## Caenorhabditis elegans hsp-1, Heat shock protein hsp-1

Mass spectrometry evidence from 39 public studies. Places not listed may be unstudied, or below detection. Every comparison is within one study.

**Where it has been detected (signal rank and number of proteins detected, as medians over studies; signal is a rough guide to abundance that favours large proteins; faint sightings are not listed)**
- whole animal; no. 9 of 4300 (5 studies, 6 to 200)
- embryo; no. 6 of 1900 (1 study)
- gonad; no. 8 of 2500 (1 study)
- larva; no. 12 of 3300 (1 study)
- L4 larva; no. 14 of 3800 (2 studies, 6 to 21)
- whole organism; no. 15 of 3800 (7 studies, 9 to 69)
- whole body; no. 14 of 3300 (10 studies, middle half 11 to 18)
- germline; no. 8 of 720 (1 study)
- young adult; no. 18 of 3000 (4 studies, 4 to 22)
- dauer larva; no. 19 of 3100 (1 study)
- gravid adult; no. 30 of 3400 (1 study)
- whole worm; no. 21 of 1400 (1 study)
- adult worm; no. 34 of 2100 (1 study)
- whole body (Caenorhabditis elegans with Salmonella enterica); no. 15 of 320 (1 study)
- intestine; no. 40 of 2100 (1 study)

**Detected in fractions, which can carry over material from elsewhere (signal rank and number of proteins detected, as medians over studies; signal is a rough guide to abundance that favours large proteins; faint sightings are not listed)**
- larva, soluble fraction; no. 5 of 790 (1 study)
- whole animal, insoluble fraction; no. 13 of 3900 (1 study)
- whole-animal lysate, soluble fraction; no. 14 of 4000 (1 study)
- whole animal, polysomes; no. 15 of 2900 (1 study)
- whole-animal lysate, insoluble fraction; no. 16 of 2700 (1 study)
- L4 larva, mitochondria; no. 100 of 5900 (1 study)

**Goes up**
- day 5 vs day 1 of adulthood, wild type [whole adult C. elegans worms]: 2× (n=4)

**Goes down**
- adult day 5 vs adult day 1 [single whole adult Caenorhabditis elegans worms]: 1.8× (n=11)

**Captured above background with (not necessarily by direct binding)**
- GFP-SNA-1 anti-GFP pull-down vs control beads [immunoprecipitates from embryonic extract of Caenorhabditis elegans expressing GFP-tagged SNA-1]: 2.8× (n=3)
- SNA-2::GFP pull-down vs control beads [anti-GFP pull-downs from embryo extracts of C. elegans expressing SNA-2::GFP]: 5.4× (n=4)
- SNA-2::GFP pull-down vs control beads, DMSO-treated embryos [anti-GFP pull-downs from embryo extracts of C. elegans expressing SNA-2::GFP and auxin-degron-tagged SNA-3]: 7.7× (n=3)
- SNA-2::GFP pull-down vs control beads, 5-Ph-IAA-AM-treated embryos [anti-GFP pull-downs from embryo extracts of C. elegans expressing SNA-2::GFP and auxin-degron-tagged SNA-3]: 6.1× (n=3)
- MSTR-1::TurboID pull-down vs wild-type N2 (no TurboID) [streptavidin pull-downs from L4-stage Caenorhabditis elegans worms grown on OP50 with biotin at 25 C]: 2.4× (n=3)
- SUTU-7::TurboID pull-down vs SEC-61.B TurboID control [streptavidin pull-downs of biotinylated proteins from whole L4/young adult Caenorhabditis elegans MP3 strain]: 2.6× (n=3)
- SUTU-7::TurboID pull-down in maco-1 mutant vs SEC-61.B TurboID control [streptavidin pull-downs of biotinylated proteins from whole L4/young adult Caenorhabditis elegans MP3 strain]: 2.4× (n=3)

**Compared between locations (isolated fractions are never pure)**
- gonad vs intestine, single-worm tissue [Caenorhabditis elegans]: 2.2× higher (n=6)
- gonad vs intestine, tissue pooled from five worms [Caenorhabditis elegans]: 1.8× higher (n=4)
- gonad vs intestine [Caenorhabditis elegans]: 2.8× higher (n=3)

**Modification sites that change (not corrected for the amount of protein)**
- K558 ubiquitination (diGly remnant on lysine) (P09446): rpn-6 RNAi vs empty-vector RNAi [whole day-5 adult Caenorhabditis elegans worms]: 2.6× higher (n=3)